## DERL2 Derlin-2, Homo sapiens [Q9GZP9]

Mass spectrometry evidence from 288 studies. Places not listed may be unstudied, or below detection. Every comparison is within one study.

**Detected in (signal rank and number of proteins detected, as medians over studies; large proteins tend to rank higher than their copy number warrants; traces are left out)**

  bile duct; no. 720 of 4600 (1 study)
  bone marrow mesenchymal stem cells; no. 1700 of 7100 (1 study)
  microglia; no. 1800 of 7200 (1 study)
  exocrine pancreas; no. 1600 of 5800 (2 studies, 960 to 2300)
  osteoblasts; no. 1800 of 7100 (1 study)
  fibroblasts; no. 1500 of 4700 (3 studies, 1300 to 2200)
  cytotrophoblast progenitor cells; no. 1300 of 2900 (1 study)
  NUGC-4 cells; no. 1100 of 2300 (1 study)
  Ishikawa cells; no. 1500 of 3900 (1 study)
  HFE145 cells; no. 1200 of 2400 (1 study)
  A549-ACE2 cells (Homo sapiens with Severe acute respiratory syndrome-related coronavirus); no. 2000 of 5700 (1 study)
  thoracic aorta; no. 2200 of 6800 (1 study)
  sperm; no. 1900 of 5000 (5 studies, 1400 to 3100)
  iPSC-derived cardiomyocytes; no. 2200 of 6200 (3 studies, 1700 to 6400)
  MKN45 cells; no. 1400 of 2400 (1 study)
  AC16 cells; no. 2300 of 6500 (2 studies, 2300 to 2400)
  iPSC-derived astrocytes; no. 2400 of 6900 (3 studies, 2100 to 3300)
  primary hepatocytes; no. 2200 of 5400 (2 studies, 1900 to 2400)
  differentiated neural progenitor cells; no. 2300 of 5900 (1 study)
  cultured adipocytes; no. 2300 of 6000 (1 study)
  Flp-In T-REx 293 cells; no. 2800 of 8300 (1 study)
  A549 cells (Homo sapiens with Influenza A virus); no. 2800 of 8600 (3 studies, 2400 to 5000)
  hepatic stellate cells; no. 2500 of 6400 (1 study)
  HBEC3-KT cells; no. 2100 of 4600 (1 study)
  iPSC-derived neurons; no. 2700 of 7500 (4 studies, 1000 to 4200)
  dermal fibroblasts; no. 2400 of 5800 (5 studies, 1900 to 3300)
  A375R cells; no. 2500 of 5600 (1 study)
  glioblastoma cells; no. 2700 of 6700 (2 studies, 1900 to 3600)
  bronchial epithelial cells; no. 2100 of 3700 (1 study)
  CD8+ CAR-T cells; no. 2700 of 6400 (1 study)
  osteosarcoma cells; no. 2900 of 7100 (1 study)
  A549 cells; no. 3000 of 7300 (14 studies, middle half 2100 to 3700)
  giant cell tumor of bone cells; no. 3000 of 7000 (1 study)
  neural stem cells; no. 3300 of 8400 (2 studies, 2400 to 4200)
  skin; no. 2700 of 5400 (1 study)
  A549 cells (Homo sapiens with Influenza B virus); no. 2700 of 5300 (1 study)
  iPSC-derived microglia; no. 2600 of 5000 (2 studies, 1700 to 3500)
  keratinocytes; no. 2400 of 4300 (1 study)
  A673 cells; no. 2800 of 5900 (2 studies, 2100 to 3600)
  U-87 MG cells; no. 3300 of 7900 (2 studies, 2500 to 4100)
  HT-1080 cells; no. 3400 of 8200 (3 studies, 1700 to 4900)
  A549-ACE2 cells (Homo sapiens with Severe acute respiratory syndrome coronavirus 2); no. 2900 of 6000 (2 studies, 2000 to 3700)
  hepatocytes; no. 2600 of 4800 (4 studies, 2400 to 2900)
  HEK293 cells; no. 3300 of 7500 (17 studies, middle half 2300 to 3400)
  pancreatic islets; no. 3200 of 6900 (1 study)
  ERα-CALUX cells; no. 2600 of 4700 (1 study)
  skin tumor; no. 3100 of 6500 (1 study)
  liver; no. 2700 of 4900 (7 studies, 590 to 3700)
  DLD-1 cells; no. 3700 of 8900 (3 studies, 2700 to 6300)
  CD4+ T cells; no. 3400 of 7700 (2 studies, 3000 to 3800)
  articular chondrocytes; no. 3300 of 7200 (1 study)
  SW480 cells; no. 3700 of 8800 (2 studies, 2500 to 4800)
  bone marrow stromal stem cells; no. 2400 of 3700 (1 study)
  EA.hy926 cells; no. 3500 of 7900 (2 studies, 2900 to 4000)
  melanoma cells; no. 3400 of 7400 (1 study)
  SK-MEL-2 cells; no. 3200 of 6600 (1 study)
  brain microvascular endothelial cells; no. 3000 of 5900 (2 studies, 2200 to 3900)
  leukemic stem/progenitor cells; no. 3500 of 7800 (1 study)
  RCC4 cells; no. 3100 of 6300 (1 study)
  A549-ACE2 cells; no. 3100 of 6000 (2 studies, 2400 to 3800)
  MDA-MB-231 cells; no. 2900 of 5200 (6 studies, 1700 to 4600)
  kidney organoids; no. 2600 of 4200 (1 study)
  mesenchymal stem cells; no. 2800 of 4800 (2 studies, 1200 to 4400)
  lung tumor; no. 3300 of 6600 (2 studies, 2600 to 4000)
  head and neck squamous cell carcinoma tumor; no. 3900 of 9200 (1 study)
  H441 cells; no. 3500 of 7600 (1 study)
  myotubes; no. 2800 of 4800 (1 study)
  iPSC-derived cortical neurons; no. 3000 of 5500 (2 studies)
  dermal lymphatic endothelial cells; no. 2800 of 4600 (1 study)
  22Rv1 cells; no. 3300 of 6300 (2 studies, 2800 to 3700)
  HCT-15 cells; no. 3000 of 5400 (1 study)
  skin organoid epidermis; no. 3500 of 7100 (1 study)
  NCI-H660 cells; no. 4100 of 9500 (1 study)
  HepG2 cells; no. 3700 of 7700 (11 studies, middle half 2800 to 4100)
  mobilized peripheral blood CD34+ cells; no. 3900 of 8300 (1 study)
  liver sinusoidal endothelial cells; no. 3500 of 6800 (1 study)
  HCT116 cells; no. 3600 of 7200 (7 studies, 2100 to 5100)
  cholangiocytes; no. 3700 of 7500 (1 study)
  liver spheroids; no. 3300 of 5900 (1 study)
  HSMM-C3 cells; no. 2800 of 4100 (1 study)
  HEK293A cells; no. 2900 of 4400 (1 study)
  KURAMOCHI cells; no. 3100 of 5100 (1 study)
  iPSC-derived endothelial cells; no. 3600 of 6700 (1 study)
  MIA PaCa-2 cells; no. 3800 of 7700 (2 studies, 3500 to 4200)
  HT-29 cells; no. 4200 of 9100 (3 studies, 600 to 5400)
  proximal tubular epithelial cells; no. 3500 of 6400 (1 study)
  NCI-H2030 cells; no. 3500 of 6200 (1 study)
  CD4+ CAR-T cells; no. 3200 of 5100 (1 study)
  DU145 cells; no. 3500 of 6000 (1 study)
  peripheral blood leukemia cells; no. 3400 of 5500 (1 study)
  HAP1 cells; no. 4000 of 7800 (2 studies, 3200 to 4800)
  LPS141 cells; no. 3700 of 6600 (1 study)
  prostate cancer cells; no. 4100 of 8400 (2 studies, 3800 to 4400)
  monocyte-derived macrophages; no. 3400 of 5800 (3 studies, 2700 to 3500)
  DKFZ-BT66 cells; no. 3400 of 5700 (1 study)
  cardiac endothelial cells; no. 4200 of 8400 (1 study)
  anterior lens capsule; no. 3400 of 5500 (1 study)
  cultured cancer cells; no. 4200 of 8300 (1 study)
  MV4-11 cells; no. 3800 of 7000 (4 studies, 2300 to 6500)
  glioma stem cells; no. 3900 of 7000 (1 study)
  peripheral blood AML blasts; no. 3400 of 5500 (1 study)
  OVCAR-8 cells; no. 3800 of 6600 (1 study)
  HEK293T cells; no. 4000 of 7400 (9 studies, middle half 3300 to 4500)
  LNCaP cells; no. 3700 of 6300 (4 studies, 2300 to 4900)
  SU.86.86 cells; no. 4200 of 7900 (1 study)
  induced pluripotent stem cells; no. 4200 of 7900 (6 studies, 1100 to 5500)
  HUVEC-CS cells; no. 3600 of 5900 (1 study)
  UM-UC-3 cells; no. 3400 of 5200 (1 study)
  ARPE-19 cells; no. 3900 of 6600 (2 studies, 2500 to 5200)
  WM239A cells; no. 4100 of 7200 (1 study)
  exocrine pancreas parenchyma; no. 3700 of 5900 (1 study)
  PC-3 cells; no. 4200 of 7500 (5 studies, 1200 to 5600)
  A375 cells; no. 3700 of 5800 (5 studies, 2300 to 3800)
  induced neurons; no. 4300 of 7600 (1 study)
  craniopharyngioma; no. 3600 of 5300 (1 study)
  Huh7 cells; no. 4300 of 7600 (7 studies, 1500 to 7200)
  MCF-7 cells; no. 4400 of 7700 (6 studies, 3100 to 5500)
  patient-derived tumoroids; no. 4100 of 6600 (1 study)
  T-REx-293 cells; no. 4800 of 8900 (1 study)
  synovial fibroblasts; no. 3900 of 6000 (1 study)
  Huh7 cells (Homo sapiens with Severe acute respiratory syndrome coronavirus 2); no. 4400 of 7600 (1 study)
  U251 cells; no. 3700 of 5400 (1 study)
  SH-SY5Y cells; no. 4400 of 7500 (5 studies, 3700 to 6300)
  gastric cancer cell lines; no. 4500 of 7500 (1 study)
  1321N1 cells; no. 5400 of 11000 (1 study)
  ovarian tumor; no. 4900 of 8900 (1 study)
  blood outgrowth endothelial cells; no. 4800 of 8300 (1 study)
  SK-N-BE(2) cells; no. 4600 of 7600 (1 study)
  bone marrow mesenchymal stromal cells; no. 4000 of 5800 (1 study)
  endothelial colony forming cells; no. 4800 of 8300 (1 study)
  HaCaT cells; no. 5000 of 9000 (2 studies, 4700 to 5200)
  BLM cells; no. 4600 of 7700 (1 study)
  SW1463 cells; no. 4900 of 8600 (1 study)
  liver endothelial cells; no. 4800 of 8400 (1 study)
  GAMG cells; no. 4500 of 7400 (1 study)
  MRC-5 cells; no. 4100 of 5900 (1 study)
  MRC-5 cells (Homo sapiens with Simian adenovirus Y25 with Severe acute respiratory syndrome coronavirus 2); no. 4100 of 5900 (1 study)
  trophectoderm-like cells; no. 5000 of 8600 (1 study)
  placenta barrier model; no. 4500 of 7000 (1 study)
  kidney tubular epithelial cells; no. 5200 of 9200 (1 study)
  HEK293 Flp-In cells; no. 5000 of 8400 (1 study)
  SW620 cells; no. 4400 of 6500 (1 study)
  iPSC-derived midbrain progenitor cells; no. 4500 of 6700 (1 study)
  NCI-H1975 cells; no. 4900 of 7900 (1 study)
  Jurkat cells; no. 4800 of 7500 (3 studies, 4200 to 6000)
  MCF10A cells; no. 4700 of 7400 (3 studies, 3300 to 5300)
  SaOS-2 cells; no. 4600 of 7000 (1 study)
  293T cells; no. 4800 of 7600 (1 study)
  embryonic stem cells; no. 4800 of 7200 (1 study)
  liver metastasis; no. 4700 of 7000 (1 study)
  293T cells (Homo sapiens with Severe acute respiratory syndrome coronavirus 2); no. 4900 of 7600 (1 study)
  TT cells; no. 5100 of 8100 (1 study)
  SK-MEL-147 cells; no. 5000 of 8000 (1 study)
  kidney endothelial cells; no. 5200 of 8500 (1 study)
  aortic endothelial cells; no. 5300 of 8600 (1 study)
  hESC-derived organoids; no. 4800 of 7200 (1 study)
  RKO cells; no. 4900 of 7400 (1 study)
  brain endothelial cells; no. 5300 of 8500 (1 study)
  KYSE-270 cells; no. 5300 of 8300 (1 study)
  lentoid bodies; no. 5500 of 8700 (1 study)
  HUVEC; no. 5600 of 8900 (2 studies, 5200 to 5900)
  Merkel cell carcinoma xenograft tumor (Homo sapiens with Mus musculus); no. 6100 of 11000 (1 study)
  PANC-1 cells; no. 5200 of 7600 (2 studies, 4500 to 5800)
  BT-20 cells; no. 5500 of 8100 (1 study)
  COR-L24 cells; no. 5700 of 8500 (1 study)
  lung endothelial cells; no. 5800 of 8500 (1 study)
  MDA-MB-468 cells; no. 6500 of 11000 (1 study)
  SK-MEL-28 cells; no. 6600 of 11000 (1 study)

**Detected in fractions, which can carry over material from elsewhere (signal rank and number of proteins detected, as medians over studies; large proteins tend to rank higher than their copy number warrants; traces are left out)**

  Jurkat cells, SMA-resistant membranes; no. 180 of 1500 (1 study)
  NB-EBC1 cells, plasma membrane; no. 520 of 5000 (1 study)
  MDA-MB-231 cells, membranes; no. 490 of 4300 (1 study)
  myeloma plasma cells, cell surface; no. 380 of 2000 (1 study)
  MRC-5 cells, membranes; no. 490 of 2800 (1 study)
  NLF cells, plasma membrane; no. 700 of 4300 (1 study)
  Kelly cells, plasma membrane; no. 620 of 3400 (1 study)
  myoblasts, membranes; no. 600 of 3000 (1 study)
  SH-SY5Y cells, plasma membrane; no. 850 of 4600 (1 study)
  NBL-S cells, plasma membrane; no. 880 of 4800 (1 study)
  A549 cells, early endosomes (Homo sapiens with Influenza A virus); no. 1100 of 7400 (1 study)
  ARPE-19 cells, late endosomes; no. 680 of 2400 (1 study)
  SK-N-AS cells, plasma membrane; no. 920 of 4400 (1 study)
  IMR-5 cells, plasma membrane; no. 960 of 4500 (1 study)
  NGP cells, plasma membrane; no. 1200 of 5500 (1 study)
  A549 cells, late endosomes (Homo sapiens with Influenza A virus); no. 1400 of 7200 (1 study)
  16HBE14o- cells, microvesicles; no. 1000 of 3800 (1 study)
  neuroblastoma xenograft, plasma membrane; no. 1100 of 4300 (1 study)
  rhabdomyosarcoma cells, membranes; no. 1100 of 4500 (1 study)
  HEK293 cells, mitochondria; no. 1500 of 7000 (2 studies, 1400 to 1500)
  SK-N-BE(2)-C cells, plasma membrane; no. 1400 of 4900 (1 study)
  IMR-90 cells, soluble fraction; no. 2100 of 7100 (1 study)

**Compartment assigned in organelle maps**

  endoplasmic reticulum; liver, HEK293 cells, SGBS adipocytes, iNeurons
  endoplasmic reticulum, including peroxisome; HCC827 cells, NCI-H322 cells

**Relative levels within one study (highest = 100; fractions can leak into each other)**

  biliary tract cancer cell lines 100, bone cancer cell lines 89, thyroid cancer cells 88, upper aerodigestive tract cancer cell lines 80, down to autonomic ganglia cancer cell lines 31
  SK-MEL-3 cells 100, SH-4 cells 73, RPMI-7951 cells 66, SK-MEL-1 cells 57, down to G-361 cells 28
  TALL-104 cells 100, CCRF-SB cells 93, COG-LL-355h cells 90, COG-LL-394h cells 82, down to ALL-SIL cells 40
  SU.86.86 cells 100, TT cells 58, KYSE-270 cells 49, COR-L24 cells 48
  astrocytes 100, GIN28 cells 89, GIN8 cells 63, GIN31 cells 37
  fractions of HEK293T cells: REEP5-positive ER membrane vesicles 100, microsomes 22, whole 11
  fractions of MDA-MB-231 cells: blebbisomes 100, large extracellular vesicles 54, motile vesicles 47, small extracellular vesicles 11

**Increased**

  CR-1-31-B (10 nM, 36 h) vs DMSO, in human A375 melanoma cells: 1.5x (n=4)
  influenza A virus infection (18 h) vs mock, in human A549 cells: 1.6x (n=3)
  osteogenic induction for 14 days vs growth medium (day 0), mock control cells, in human ASC/TERT1 adipose-derived mesenchymal stem cells carrying an empty vector: 22x (n=3)
  1% O2 vs 20% O2 for 7 days, in primary human coronary artery endothelial cells cultured for 7 days: quantified only in 1% O2 (n=5)
  cortical organoids (IDMA medium) vs undifferentiated iPSCs, in 10-week cortical organoids differentiated from human induced pluripotent stem cells vs human induced pluripotent stem cells (UCLiOO017-A-1 line): quantified only in IDMA organoid (n=3)
  p62 knockdown vs control shRNA, in cultured human cancer cells carrying mutant p53 R273H: 1.5x (n=2)
  p53 and p62 double knockdown vs control shRNA, in cultured human cancer cells carrying mutant p53 R273H: 1.7x (n=2)
  FBL knockdown vs scrambled control, 96 h, in cultured human cells: 1.5x (n=3)
  HSV-1 infection 36 h vs 0 h, in human gingival fibroblasts cultured in vitro: 1.6x (n=3)
  HSV-1 infection 48 h vs 0 h, in human gingival fibroblasts cultured in vitro: 1.6x (n=3)
  HSV-1 infection 72 h vs 0 h, in human gingival fibroblasts cultured in vitro: 1.5x (n=3)
  narciclasine (24 h) vs DMSO, in human HMC3 microglial cells: 1.9x (n=3)
  Torin2 (24 h) vs DMSO, in human HMC3 microglial cells: 2.7x (n=3)
  Inflachromene (5 days) vs untreated, in proliferative early-passage human IMR90 lung fibroblasts: 1.6x (n=3)
  day 8 vs day 0 of neuronal differentiation, in H9 human embryonic stem cells differentiating into induced neurons by NGN2 induction: 1.3x (n=2)
  day 10 vs day 0 of neuronal differentiation, in H9 human embryonic stem cells differentiating into induced neurons by NGN2 induction: 1.4x (n=2)
  day 12 vs day 0 of neuronal differentiation, in H9 human embryonic stem cells differentiating into induced neurons by NGN2 induction: 1.4x (n=2)
  FAM134A/B/C triple knockout vs wild type, in day-12 induced neurons derived from human H9 embryonic stem cells: 1.3x (n=3)
  ATG12 knockout vs wild type, in day-12 induced neurons derived from human H9 embryonic stem cells: 1.4x (n=3)
  iPSC-derived endothelial cells (day 21) vs undifferentiated iPSCs, in human iPSC-derived endothelial cells vs human induced pluripotent stem cells: 4.1x (n=3)
  day 7 of neuronal differentiation vs undifferentiated iPSCs, in human KOLF2.1J iPSCs differentiated into neurons in culture: 1.8x (n=5)
  day 4 of differentiation vs day 0 iPSCs, in human Ff-I01 iPSCs differentiated into hepatocyte-like cells in 2D culture: 2.6x (n=2)
  day 7 of differentiation vs day 0 iPSCs, in human Ff-I01 iPSCs differentiated into hepatocyte-like cells in 2D culture: 3.8x (n=3)
  day 9 of differentiation vs day 0 iPSCs, in human Ff-I01 iPSCs differentiated into hepatocyte-like cells in 2D culture: 3.3x (n=3)
  day 11 of differentiation vs day 0 iPSCs, in human Ff-I01 iPSCs differentiated into hepatocyte-like cells in 2D culture: 3.1x (n=3); this study has 3 more such comparisons
  ATP6V1E1 knockdown vs non-targeting control, in lysosomes isolated by Lyso-IP from human K562 CRISPRi cells (total lysosomal extract): 1.3x (n=3)
  differentiation day 3 (72 h) vs proliferating myoblasts (day -1), in immortalized human KM155C25 skeletal muscle satellite cells: 1.4x (n=3)
  differentiation day 4 (96 h) vs proliferating myoblasts (day -1), in immortalized human KM155C25 skeletal muscle satellite cells: 1.5x (n=3)
  10 nM R1881 vs ethanol vehicle, in human LNCaP cells grown in charcoal-stripped serum medium: 2.1x (n=3)
  compound T (48 h) vs DMSO, in human LNCaP cells: 2.4x (n=3)
  day 8 vs day 0 of neuronal induction, 2D culture, in human ReNcell neural stem cells differentiated into neurons: 1.6x (n=2)
  day 18 vs day 0 of neuronal induction, 2D culture, in human ReNcell neural stem cells differentiated into neurons: 1.7x (n=2)
  day 8 vs day 0 of neuronal induction, 3D culture, in human ReNcell neural stem cells differentiated into neurons: 1.4x (n=2)
  10 µM TBBPA vs DMSO (8 days), in in vitro differentiated human SGBS adipocytes: 1.5x (n=4)
  differentiated vs undifferentiated, wild type, in human SH-SY5Y neuroblastoma cells: 1.7x (n=3)
  differentiation for 10 days vs undifferentiated, wild type, in human SH-SY5Y neuroblastoma cells: 1.6x (n=3)
  temozolomide for 6 days vs untreated, in human U251 glioblastoma cells under continuous temozolomide treatment: 2.2x (n=5)
  temozolomide for 10 days vs untreated, in human U251 glioblastoma cells under continuous temozolomide treatment: 2.3x (n=5)
  TBXT-inhibiting DARPin D4 vs control DARPin E3_5, both with non-targeting sgRNA, in human UM-Chor1 chordoma cells expressing Cas9: 1.5x (n=3)
  1 nM R1881 for 28 h vs DMSO, in human VCaP prostate cancer cells after 2 days in hormone-deprived medium: 1.5x (n=3)

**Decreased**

  HIV-1 and SARS-CoV-2 co-infection vs mock, in primary human brain astrocytes cultured from healthy cortical tissue: 1.3x (n=3)
  Toxoplasma gondii infection vs uninfected, in cultured human cells: quantified only in uninfected (n=6)
  ATP5MG-tFT expression vs no fusion protein, in human HEK293 Flp-In T-REx cells: quantified only in no fusion (n=4)
  ATP5MG-tFT vs ILE-Deg-tFT expression, in human HEK293 Flp-In T-REx cells: quantified only in ILE-Deg-tFT (n=4)
  25 µM mitragynine (24 h) vs DMSO vehicle, in human HT-29 colorectal adenocarcinoma cells: 2.3x (n=5)
  Ngn2-induced neurons (18 days) vs hiPSCs, in human hiPSC-derived Ngn2-induced neurons vs human hiPSCs: 3.7x (n=2)
  iPSC 201B7 vs parental dermal fibroblasts, in human induced pluripotent stem cells 201B7 vs human dermal fibroblasts HDF1388 in culture: 2.1x (n=3)
  day 60 vs day 5 of maturation, cTnC D65A mutant, in human iPSC-derived cardiomyocytes: quantified only in D65A day 5 (n=3)
  LNCaP prostate cancer cells vs benign RWPE-1 cells, both in MEM, in human LNCaP prostate cancer cells vs human RWPE-1 benign prostate epithelial cells: 1.6x (n=3)
  radioresistant vs parental (radiosensitive), in human MDA-MB-231 triple-negative breast cancer cells: 2.3x (n=3)
  signet ring carcinoma cells vs non-cancerous epithelial cells, in laser-microdissected cells from formalin-fixed prostate tissue of a patient with signet ring cell carcinoma: 2.3x (n=3)
  39 °C vs 37 °C in non-silencing control cells, in human U-2 OS osteosarcoma cells: quantified only in control 37 °C (n=4)

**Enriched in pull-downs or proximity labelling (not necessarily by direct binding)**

  HA-SARS-CoV-2 NSP6 pull-down vs control pull-down, in anti-HA pull-downs from human A549 cells expressing HA-tagged viral proteins: quantified only in SARS2 NSP6 (n=4)
  FLAG-PLIN5 pull-down vs FLAG-β-Gal pull-down, in anti-FLAG pull-downs from human AC16 cardiomyocytes: quantified only in PLIN5 wt IP (n=3)
  FLAG-PLIN5(Δ461-463) pull-down vs FLAG-β-Gal pull-down, in anti-FLAG pull-downs from human AC16 cardiomyocytes: quantified only in PLIN5 Δ461-463 IP (n=3)
  biotin-labelled surface pull-down vs no-biotin control, in surface-biotinylated proteins from immortalized human astrocyte cell line: quantified only in Astro biotin (n=3)
  wild-type envelope pull-down vs control pull-down, in anti-FLAG pull-downs from human HaCaT keratinocytes expressing FLAG-tagged dengue virus envelope protein: 10x (n=3)
  E273T envelope pull-down vs control pull-down, in anti-FLAG pull-downs from human HaCaT keratinocytes expressing FLAG-tagged dengue virus envelope protein: 15x (n=3)
  FAM134B BiCAP pull-down vs control vector pull-down, in anti-GFP BiCAP pull-downs from human HEK293T cells co-expressing V1 and V2 constructs: quantified only in FAM134B (n=3)
  FAM134B BiCAP pull-down vs control vector pull-down, both with Torin 1, in anti-GFP BiCAP pull-downs from human HEK293T cells co-expressing V1 and V2 constructs: quantified only in FAM134B Torin (n=3)
  wild-type envelope pull-down vs control pull-down, in anti-FLAG pull-downs from human Huh7 cells expressing FLAG-tagged dengue virus envelope protein: 23x (n=3)
  E273T envelope pull-down vs control pull-down, in anti-FLAG pull-downs from human Huh7 cells expressing FLAG-tagged dengue virus envelope protein: 31x (n=3)
  endocytosed biotinylated capture vs control capture, hypoxia, in streptavidin pull-downs from patient-derived glioblastoma culture U3047MG: quantified only in Endocytosed hypoxia (n=3)
  OB-b3 probe (1 µM) vs null probe (20 µM), in biotin-azide Neutravidin pull-downs of photo-crosslinked probe-labelled proteins from human SJSA-1 cells: quantified only in OB-b3 probe (n=4)
  OP-1 probe (10 µM) vs null probe (20 µM), in biotin-azide Neutravidin pull-downs of photo-crosslinked probe-labelled proteins from human SJSA-1 cells: quantified only in OP-1 probe (n=4)
  OB-b3 probe vs parent compound OB-b alone, in streptavidin-type (NeutrAvidin) enrichment of probe-labelled proteins from human SJSA-1 cells: quantified only in probe (n=4)
  GFP-FAM134B pull-down vs GFP alone, in anti-GFP pull-downs from human U2OS cells: quantified only in FAM134B DMSO (n=3)
  biotin-labelled surface pull-down vs no-biotin control, in surface-biotinylated proteins from human U-87 MG glioblastoma cells: quantified only in U87 biotin (n=3)
  surface-biotinylated capture vs control capture, normoxia, in streptavidin pull-downs from human U87MG glioma cells: 5x (n=3)
  surface-biotinylated capture vs control capture, hypoxia, in streptavidin pull-downs from human U87MG glioma cells: 3.8x (n=3)
  endocytosed biotinylated capture vs control capture, normoxia, in streptavidin pull-downs from human U87MG glioma cells: 3.8x (n=3)
  endocytosed biotinylated capture vs control capture, hypoxia, in streptavidin pull-downs from human U87MG glioma cells: 2.8x (n=3)

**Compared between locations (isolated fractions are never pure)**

  membrane/organelle fraction vs cytosol, resting cells, in Homo sapiens CD4+ T cells: 5.6x higher (n=3)
  liver sinusoidal endothelial cells vs hepatocytes, in Homo sapiens: 2.5x lower (n=3)
  MoVes vs small EVs, in extracellular vesicles from human MDA-MB-231 breast cancer cells: 4.3x higher (n=3)
  ductal organoids vs exocrine tissue, in Homo sapiens: 4.6x lower (n=2)
  islets vs exocrine tissue, non-pregnant, in Homo sapiens: 1.5x lower (n=6)
  extruded nanovesicles vs whole cell lysate, in Homo sapiens trophectoderm stem cells: 2.5x higher (n=5)
  whole adipose tissue vs stromal vascular fraction, in Homo sapiens: 1.6x higher (n=7)